## Bos taurus H/ACA ribonucleoprotein complex subunit 2 (NHP2) [Q5E950]

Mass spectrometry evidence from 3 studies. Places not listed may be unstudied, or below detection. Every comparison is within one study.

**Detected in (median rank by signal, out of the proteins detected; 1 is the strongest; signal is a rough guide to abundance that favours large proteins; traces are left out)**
* soft palate epithelial cells (Bos taurus with Foot-and-mouth disease virus)  #1200 of 2400 (1 study)
* testis  #2200 of 4400 (1 study)
* anterior pituitary  #2600 of 3800 (1 study)